RHTO_01914 Large subunit ribosomal protein L14 in Rhodotorula toruloides

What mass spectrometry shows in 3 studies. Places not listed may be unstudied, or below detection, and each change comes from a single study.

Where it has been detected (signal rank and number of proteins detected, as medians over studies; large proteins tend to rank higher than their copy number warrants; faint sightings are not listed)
  cultured cells; rank 790 of 2800 (3 studies, 760 to 1700)

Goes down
  xylose vs glucose as sole carbon source [Rhodotorula toruloides CBS 14 cells grown in batch bioreactor cultures under nitrogen limitation]: 1.9-fold (n=3)
  120 h stationary phase vs 48 h exponential phase [Rhodotorula toruloides cells grown on xylose in batch bioreactors]: 1.8-fold (n=3)
  168 h late stationary phase vs 48 h exponential phase [Rhodotorula toruloides cells grown on xylose in batch bioreactors]: 1.8-fold (n=3)